Rabgef1, Uncharacterized protein in Cavia porcellus [A0A286Y4D3]

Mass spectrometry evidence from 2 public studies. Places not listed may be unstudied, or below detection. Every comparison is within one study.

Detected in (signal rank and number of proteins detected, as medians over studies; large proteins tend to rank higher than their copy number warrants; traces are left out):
  retina; rank 1600 of 6600 (1 study)
  choroid; rank 3600 of 6700 (1 study)
  sclera; rank 3900 of 6100 (1 study)

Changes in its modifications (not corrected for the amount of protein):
  S143 phosphorylation (XP_013003711.1): aortic constriction plus isoproterenol heart failure vs sham control — left ventricle free wall of guinea pig hearts — 1.9× lower (n=4)
  S143 phosphorylation (XP_013003711.1): SB p38 inhibitor treatment vs no inhibitor, both in aortic constriction plus isoproterenol heart failure — left ventricle free wall of guinea pig hearts — 2.1× higher (n=4)